Title: Danio rerio Catenin beta-1 (ctnnb1) [F1QGH7]

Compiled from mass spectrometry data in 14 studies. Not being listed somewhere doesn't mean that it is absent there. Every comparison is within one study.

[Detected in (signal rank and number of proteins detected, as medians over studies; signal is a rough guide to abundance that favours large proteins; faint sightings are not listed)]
retina [rank 68 of 1300 (1 study)]
brain [rank 90 of 800 (1 study)]
embryo [rank 360 of 7700 (1 study)]
ventricle [rank 300 of 5000 (1 study)]
atrium [rank 340 of 5300 (1 study)]
sperm [rank 360 of 4700 (1 study)]
heart [rank 300 of 1200 (1 study)]
liver [rank 1000 of 5200 (1 study)]
heart ventricle [rank 300 of 440 (1 study)]
PAC2 cells [rank 1200 of 6400 (1 study)]
larva [rank 700 of 1300 (1 study)]
larval trunk [rank 1700 of 6800 (1 study)]
eye [rank 1200 of 2700 (1 study)]
endothelial cells [rank 1300 of 2000 (1 study)]

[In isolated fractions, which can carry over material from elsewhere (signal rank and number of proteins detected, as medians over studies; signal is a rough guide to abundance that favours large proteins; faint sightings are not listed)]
lens, nucleus [rank 400 of 1500 (1 study)]

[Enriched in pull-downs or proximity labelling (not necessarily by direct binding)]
fully decellularized vs native whole ventricles, in ventricles of adult zebrafish hearts: 2-fold (n=3)

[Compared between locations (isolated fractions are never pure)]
lens nucleus vs lens cortex, in lens of adult wild-type AB zebrafish: 2-fold higher (n=3)